## Tor3a Torsin-3A in Mus musculus

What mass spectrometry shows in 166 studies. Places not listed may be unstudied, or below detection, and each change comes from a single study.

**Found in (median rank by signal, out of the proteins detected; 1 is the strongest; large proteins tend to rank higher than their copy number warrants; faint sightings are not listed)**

• hepatoma cells	rank 1700 of 8600 (1 study)
• NSC-34 cells	rank 1500 of 6300 (1 study)
• N9 microglia	rank 1500 of 6300 (1 study)
• C2C12 myotubes	rank 1200 of 3700 (4 studies, 500 to 1900)
• spinal cord macrophages	rank 1900 of 8400 (1 study)
• J774A.1 cells	rank 1700 of 5900 (1 study)
• RAW264.7 cells	rank 1700 of 5300 (3 studies, 390 to 3200)
• Neuro-2a cells	rank 2000 of 6900 (3 studies, 1900 to 2400)
• skin fibroblasts	rank 1800 of 5400 (1 study)
• cultured microglia	rank 2100 of 7000 (1 study)
• bone marrow-derived macrophages	rank 1900 of 5600 (10 studies, middle half 1600 to 2100)
• Hepa 1-6 cells	rank 2200 of 7800 (1 study)
• bone marrow-derived dendritic cells (Mus musculus with Murine coronavirus)	rank 1400 of 2600 (1 study)
• liver-recruited macrophages	rank 1900 of 4600 (1 study)
• pancreatic islets	rank 2500 of 8400 (3 studies, 1300 to 3100)
• alveolar type 2 cells	rank 1700 of 3700 (1 study)
• C2C12 cells	rank 2200 of 6100 (2 studies, 2100 to 2300)
• pericytes	rank 2000 of 5000 (1 study)
• Y1 cells	rank 1600 of 3400 (1 study)
• B cells	rank 2300 of 6000 (3 studies, 2200 to 2400)
• kidney glomerulus	rank 2800 of 8800 (1 study)
• marginal zone B cells	rank 2100 of 4900 (1 study)
• splenic marginal zone B cells	rank 2100 of 4900 (1 study)
• glomeruli	rank 3000 of 9700 (1 study)
• bone marrow-derived dendritic cells	rank 1600 of 2600 (1 study)
• brain endothelial cells	rank 2500 of 6400 (2 studies, 2100 to 2900)
• colon (Mus musculus with Citrobacter rodentium)	rank 2200 of 4700 (1 study)
• MutuDC cells	rank 2600 of 6400 (1 study)
• MIN6 cells	rank 2400 of 5600 (2 studies, 1800 to 3000)
• activated B cells	rank 2900 of 7800 (2 studies, 2800 to 2900)
• epididymal white adipose tissue	rank 2700 of 6700 (2 studies, 1100 to 4300)
• thoracic aorta	rank 2900 of 7900 (1 study)
• cortical astrocytes	rank 2700 of 6500 (1 study)
• splenic red pulp macrophages	rank 2700 of 6400 (1 study)
• lung	rank 2800 of 6600 (11 studies, middle half 2400 to 3400)
• AML cells	rank 2600 of 5600 (1 study)
• podocytes	rank 3000 of 7400 (1 study)
• spleen B cells	rank 2700 of 5900 (2 studies, 2600 to 2800)
• ML-1 cells	rank 3000 of 7000 (1 study)
• immortalized bone marrow-derived macrophages	rank 2700 of 5700 (2 studies, 1700 to 3600)
• intestinal epithelial cells	rank 3100 of 7300 (1 study)
• paw skin	rank 3000 of 6900 (2 studies, 1600 to 4500)
• osteoclasts	rank 2200 of 3400 (1 study)
• fibroblasts	rank 3000 of 6400 (2 studies, 2800 to 3200)
• microglia	rank 2900 of 6100 (8 studies, middle half 2500 to 3100)
• gonadal white adipocytes	rank 3300 of 7600 (1 study)
• spleen	rank 3400 of 7500 (9 studies, middle half 3200 to 5100)
• iKras PDAC cells	rank 2900 of 5100 (1 study)
• preosteoclasts	rank 3000 of 5600 (1 study)
• large intestine	rank 3600 of 7300 (1 study)
• BV-2 cells	rank 3800 of 8100 (1 study)
• colon	rank 4200 of 9400 (2 studies, 3600 to 4800)
• IMG microglial cells	rank 3800 of 7700 (2 studies, 3800 to 3900)
• lung fibroblasts	rank 3700 of 7100 (1 study)
• colon epithelial cells	rank 3800 of 7700 (1 study)
• bone marrow monocytes	rank 2800 of 4100 (1 study)
• bone marrow inflammatory monocytes	rank 3600 of 6700 (1 study)
• embryonic fibroblasts	rank 3800 of 6900 (9 studies, middle half 3400 to 4100)
• BMA3.1A7 cells	rank 3400 of 5500 (1 study)
• hippocampus	rank 3800 of 6800 (1 study)
• lung tumor	rank 3400 of 5500 (1 study)
• subcutaneous white adipose tissue	rank 3700 of 6100 (3 studies, 3500 to 4400)
• liver sinusoidal endothelial cells	rank 3800 of 6500 (1 study)
• CD8+ T cells	rank 4100 of 7700 (5 studies, 3100 to 5200)
• gonadal adipose tissue	rank 3900 of 6400 (1 study)
• adipose tissue	rank 4000 of 6500 (1 study)
• CD4+ T cells	rank 4200 of 7100 (4 studies, 3100 to 4500)
• cardiomyocytes	rank 3700 of 5500 (1 study)
• bone marrow	rank 4500 of 7600 (2 studies, 3900 to 5000)
• forearm bone	rank 4200 of 6400 (1 study)
• stomach	rank 4600 of 7700 (3 studies, 3800 to 5600)
• subcutaneous adipose tissue	rank 4900 of 8700 (1 study)
• diaphragm	rank 4100 of 6100 (1 study)
• visceral adipose tissue	rank 5000 of 8700 (1 study)
• cortex	rank 4400 of 6700 (1 study)
• sciatic nerve	rank 4600 of 7100 (2 studies, 4100 to 5000)
• embryonic stem cells	rank 4600 of 7000 (2 studies, 4100 to 5000)
• forebrain	rank 4800 of 7600 (1 study)
• thymus	rank 5000 of 7900 (2 studies, 4400 to 5600)
• peritoneal macrophages	rank 4800 of 6800 (1 study)
• blood progenitor cells	rank 5300 of 8300 (1 study)
• intestine	rank 5200 of 8000 (1 study)
• ovary	rank 5400 of 7900 (1 study)

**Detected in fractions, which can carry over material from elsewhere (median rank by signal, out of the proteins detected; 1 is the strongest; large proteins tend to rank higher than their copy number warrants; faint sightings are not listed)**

• pancreatic cancer cells, culture medium	rank 460 of 2800 (1 study)
• bone marrow, membranes	rank 900 of 8500 (1 study)
• J774 macrophages, light membranes	rank 620 of 3100 (1 study)
• mesothelial cells, membranes	rank 1100 of 6000 (1 study)
• bone marrow, cytoplasm	rank 2100 of 8000 (1 study)
• small intestinal epithelial cells, membranes	rank 1900 of 6400 (1 study)

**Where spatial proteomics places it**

• endoplasmic reticulum and golgi apparatus	E14TG2a cells
• nucleus (UniProt gives cytoplasm and endoplasmic reticulum)	liver

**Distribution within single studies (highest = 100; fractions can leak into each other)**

• lung 100, spleen 22
• cultured microglia 100, microglia 54, BV-2 cells 26
• paw skin 100, dorsal root ganglion 37, sciatic nerve 11
• fractions of 4T1 cells: motile vesicles 100, 2800 g pellet 41, small extracellular vesicles 40, blebbisomes 34, down to large extracellular vesicles 27

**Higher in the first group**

• LPS + IL-4 stimulation vs naive [primary B cells from mouse lymph nodes, activated in culture]: 1.8x (n=3)
• GATA-2 -77 enhancer mutant vs wild type [FACS-sorted blood progenitor cells from mice]: 1.6x (n=3)
• Compound 27 Elovl1 inhibitor (5 days) vs vehicle [cytoplasmic fraction of bone marrow cells from INR leukemic mice co-cultured with bone marrow endothelial cells]: 1.6x (n=3)
• LPS (24 h) vs untreated, wild type [bone marrow-derived macrophages from mice]: 3.1x (n=3)
• LPS vs untreated [bone marrow-derived macrophages of C57BL/6 mice differentiated in culture with CSF1]: 2.1x (n=3)
• LPS (10 ng/ml, 24 h) vs untreated [bone marrow-derived macrophages differentiated in vitro with M-CSF from C57BL/6J mice]: 2.3x (n=4)
• CD3/CD28 activation for 24 h vs non-stimulated, empty vector [primary CD4+ T cells from mice transduced with an empty vector]: 1.7x (n=4)
• CD3/CD28 activation for 48 h vs non-stimulated, empty vector [primary CD4+ T cells from mice transduced with an empty vector]: 2.2x (n=4)
• lysolecithin lesion at 14 dpi vs no injection [corpus callosum of mice]: quantified only in 14 dpi (n=5)
• Usp30 knockout vs wild type, IL-2 maintained [in vitro activated cytotoxic T lymphocytes from mouse, maintained in IL-2]: 1.6x (n=4)
• Usp30 knockout vs wild type, both restimulated with anti-CD3 for 4.5 h [in vitro activated cytotoxic T lymphocytes from mouse, maintained in IL-2]: 2.6x (n=4)
• Usp30 knockout vs wild type, both restimulated with anti-CD3 for 4.5 h plus cycloheximide [in vitro activated cytotoxic T lymphocytes from mouse, maintained in IL-2]: 2.7x (n=4)
• Clpp knockout plus Lonp1 knockdown vs control [immortalized mouse embryonic fibroblasts]: 1.6x (n=3)
• Ctu1 knockout vs control, both with 50 nM rapamycin [mouse EPP2 pancreatic cancer cells with doxycycline-induced Cas9]: 1.7x (n=5)
• Elp3 knockout vs control, both with 50 nM rapamycin [mouse EPP2 pancreatic cancer cells with doxycycline-induced Cas9]: 2.1x (n=5)
• 50 nM rapamycin (40 h) vs DMSO in Elp3 knockout cells [mouse EPP2 pancreatic cancer cells with doxycycline-induced Cas9]: 1.7x (n=5)
• 48 h vs 0 h [mouse embryonic stem cell-derived gastruloids]: 1.5x (n=3)
• 96 h vs 0 h [mouse embryonic stem cell-derived gastruloids]: 1.8x (n=3)
• 120 h vs 0 h [mouse embryonic stem cell-derived gastruloids]: 1.7x (n=3)
• 72 h vs 0 h [mouse embryonic stem cell-derived gastruloids]: 1.6x (n=3)
• LPS (24 h) vs untreated, in wild type cells [immortalized adult-derived mouse microglial (IMG) cells]: 1.8x (n=3)
• LPS (24 h) vs untreated, in Kdm5b knockout cells [immortalized adult-derived mouse microglial (IMG) cells]: 1.6x (n=3)
• LPS (6 h) vs untreated [immortalised bone marrow-derived macrophages (iBMDM) from mice, control sgRNA]: 1.5x (n=4)
• LPS (12 h) vs untreated [immortalised bone marrow-derived macrophages (iBMDM) from mice, control sgRNA]: 1.6x (n=4)
• Pam3CSK4 priming then transfected Kdo2-lipid A vs untreated [immortalized bone-marrow-derived macrophages from mice]: 3x (n=3)
• LPS (24 h) vs untreated, in MARCKS knockout cells [immortalized mouse macrophages with CRISPR MARCKS knockout]: 9x (n=3)
• Mycobacterium tuberculosis infection (MOI 5, 24 h) vs uninfected [J774.2 mouse macrophage cells]: 1.6x (n=3)
• sepsis-associated acute kidney injury vs sepsis without kidney injury, both 24 h after LPS [kidney of adult male C57BL/6 mice]: 2.8x (n=6)
• CDAHFD vs regular chow [liver of mice]: 2x (n=6)
• hepatocyte Tsc1 knockout with RagA GTP vs wild type [livers of adult female mice after 24 h fasting]: 1.4x (n=4)
• hepatocyte-specific Atg7 knockout vs control [cytoplasmic fraction of livers from 3-month-old C57BL/6 mice]: 4.1x
• hepatocyte Atg7 knockout with p62 S351A vs control [cytoplasmic fraction of livers from 3-month-old C57BL/6 mice]: 4.4x
• 32 °C vs 37 °C, both in 350 mOsm/l medium [quiescent primary lung fibroblasts from mice, grown to confluence in culture]: 1.9x (n=2)
• Neisseria OMVs (50 µg/mL, 24 h) vs PBS [mouse macrophages in culture]: 1.9x (n=3)
• LPS (100 ng/ml, 24 h) vs untrained [macrophages differentiated in culture from mouse Hoxb8 progenitors with M-CSF]: 5.7x (n=4)
• poly(I:C) (10 µg/ml, 24 h) vs untrained [macrophages differentiated in culture from mouse Hoxb8 progenitors with M-CSF]: 7.5x (n=4)
• IgE, IL-4 and IL-33 vs untreated [cultured primary mouse mast cells]: 2.3x (n=4)
• CpG vs mock [MutuDC dendritic cell line from mouse]: 1.5x (n=3)
• cerulein-induced acute pancreatitis vs sham [pancreas of mice]: 1.7x (n=6)
• siRNA knockdown vs negative control siRNA [cultured NG2-positive pericytes from mouse skin]: 2x (n=3)
• ERK inhibitor (24 h) vs DMSO [primary myoblasts isolated from mouse gastrocnemius muscle and expanded in culture]: 58x (n=3)
• DMXAA (4 h) vs DMSO [serum-free conditioned medium of mouse RAW264.7 macrophage cells]: 5.4x (n=3)
• LPS vs untreated, in ROSA control knockout cells [RAW264.7-Dox-Cas9 mouse macrophage cells with Cas9 induced by doxycycline]: 2.7x (n=3)
• early diplotene vs late pachytene spermatocytes [sorted male germ cells from mouse testis]: 5x (n=3)
• 4 weeks vs 1 week of age [spleen of C57BL/6J mice]: 2.5x (n=10)

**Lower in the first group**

• trametinib plus nintedanib (3 days) vs untreated [secreted proteins in concentrated culture supernatant of mouse 9091 pancreatic cancer cells]: 2x (n=3)
• trametinib plus nintedanib (7 days) vs untreated [secreted proteins in concentrated culture supernatant of mouse 9091 pancreatic cancer cells]: 2.4x (n=3)
• anti-CD40 (40 h) vs naive [B cells purified from lymph nodes of adult C57BL/6 mice]: 1.6x (n=3)
• anti-IgM (40 h) vs naive [B cells purified from lymph nodes of adult C57BL/6 mice]: 2x (n=3)
• anti-IgM + anti-CD40 (40 h) vs naive [B cells purified from lymph nodes of adult C57BL/6 mice]: 2x (n=3)
• anti-IgM + anti-CD40 + IL-4 (40 h) vs naive [B cells purified from lymph nodes of adult C57BL/6 mice]: 1.8x (n=3)
• anti-IgM + IL-4 (40 h) vs naive [B cells purified from lymph nodes of adult C57BL/6 mice]: 1.5x (n=3)
• T-cadherin siRNA vs control siRNA [C2C12 mouse myotubes]: 2x (n=4)
• sorafenib vs DMSO [C2C12 mouse myotubes]: 1.7x (n=3)
• Acly shRNA knockdown vs control [mouse C3H10T1/2 cells]: 3.3x (n=3)
• CD3/CD28 stimulation for 48 h vs not stimulated, Foxk1 knockout [CD8+ T cells from wild-type mice]: 2.1x (n=4)
• DSS colitis day 80 vs healthy [decellularized extracellular matrix of colon from mice]: 2.8x (n=5)
• hypoxia (10% O2) 24 h vs normoxia [mouse HL-1 cardiomyocyte cells]: 1.9x (n=3)
• hypoxia (10% O2) 48 h vs normoxia [mouse HL-1 cardiomyocyte cells]: 2x (n=3)
• CCDC134 knockout vs control sgRen [Hoxb8-immortalized myeloid progenitors from C57BL/6 mice differentiated into macrophages in culture]: 1.7x (n=4)
• Erk1 R84S vs wild-type Erk1, day 3 [NIH3T3 mouse fibroblast stable clones expressing human Erk1]: 2.5x (n=3)
• Erk1 R84H vs wild-type Erk1, day 3 [NIH3T3 mouse fibroblast stable clones expressing human Erk1]: 2.1x (n=3)
• BB94 vs DMSO [conditioned medium of cultured pancreatic cancer cells derived from KPCP mouse tumors]: 2.8x (n=3)
• Psmb7 knockout vs ROSA control knockout, both stimulated with LPS [RAW264.7-Dox-Cas9 mouse macrophage cells with Cas9 induced by doxycycline]: 1.6x (n=3)
• cold (5 °C) vs thermoneutral (30 °C), 3 weeks [subcutaneous white adipose tissue of male C57BL/6J mice]: 1.6x (n=5)
• smooth muscle-specific LRP1 knockout vs wild type [superior mesenteric artery of 14-week-old mice]: quantified only in wild type (n=4)
• female vs male, in young mice [tear fluid of C57BL/6 mice]: quantified only in young male (n=9)

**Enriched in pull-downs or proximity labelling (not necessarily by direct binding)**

• TurboID pull-down vs general negative control [TurboID streptavidin pull-downs from mouse embryonic fibroblast cells]: 3x (n=5)

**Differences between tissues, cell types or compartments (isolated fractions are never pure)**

• MoVes vs small EVs [extracellular vesicles from mouse 4T1 breast cancer cells]: 2.8x higher (n=3)
• MoVes vs large EVs [extracellular vesicles from mouse 4T1 breast cancer cells]: 3.2x higher (n=3)
• isolated brain endothelial cells vs full brain tissue [Mus musculus]: quantified only in Brain endothelial cells (n=4)
• dorsal spinal cord vs dorsal root ganglia [Mus musculus]: quantified only in DRG (n=6)
• kidney vs liver, ZT4 [Mus musculus nuclear extract]: 3.6x higher (n=3)
• lung vs kidney [Mus musculus]: quantified only in lung (n=3)
• lung vs liver, ZT7 [Mus musculus nuclear extract]: 11x higher (n=3)
• lung vs liver, ZT10 [Mus musculus nuclear extract]: 8.2x higher (n=3)
• thymus vs spleen [Mus musculus]: quantified only in spleen (n=3)